**cogc-5 – Conserved Oligomeric Golgi (COG) Component in Caenorhabditis elegans [P91151]**

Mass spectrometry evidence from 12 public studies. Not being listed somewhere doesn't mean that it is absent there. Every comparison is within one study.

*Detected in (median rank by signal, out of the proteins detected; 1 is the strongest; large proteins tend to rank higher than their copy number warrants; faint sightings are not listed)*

young adult; #2300 of 5200 (2 studies, 2100 to 2400)
whole organism; #2900 of 4900 (3 studies, 2200 to 3200)
whole body; #3000 of 5100 (3 studies, 1100 to 3000)
whole animal; #2900 of 4700 (2 studies, 2300 to 3400)

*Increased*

whole adult Caenorhabditis elegans worms fed E. coli HT115 | adult day 12 vs adult day 2, both control RNAi | 2.8× (n=5)

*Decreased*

whole adult Caenorhabditis elegans worms fed E. coli HT115 | tif-1A RNAi vs control RNAi at adult day 12 | 1.6× (n=5)

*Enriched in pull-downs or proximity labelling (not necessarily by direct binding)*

streptavidin pull-downs of biotinylated proteins from whole Caenorhabditis elegans animals | DAF-16::TurboID pull-down vs control line pull-down, wild-type background | 180× (n=3)
streptavidin pull-downs of biotinylated proteins from whole Caenorhabditis elegans animals | DAF-16::TurboID pull-down in daf-2(e1370) vs control line pull-down | 67× (n=3)
antiserum co-immunoprecipitations from lysate of mixed-stage Caenorhabditis elegans worms | Sip1 pull-down vs pre-immune serum control, at 20 °C | 2.6× (n=3)
antiserum co-immunoprecipitations from lysate of mixed-stage Caenorhabditis elegans worms | Hsp16.2 pull-down vs pre-immune serum control, at 20 °C | 2.4× (n=3)